# Chlorocebus sabaeus Activator of basal transcription 1 (ABT1) [A0A0D9R6G7]

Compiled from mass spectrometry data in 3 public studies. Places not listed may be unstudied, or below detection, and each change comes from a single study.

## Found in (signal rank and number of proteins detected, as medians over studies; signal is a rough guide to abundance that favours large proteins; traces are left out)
• Vero E6 cells (Chlorocebus sabaeus with Severe acute respiratory syndrome coronavirus 2): no. 3000 of 5200 (2 studies, 2800 to 3300)
• Vero E6 cells: no. 3300 of 6100 (1 study)
• COS-7 cells: no. 4000 of 7900 (1 study)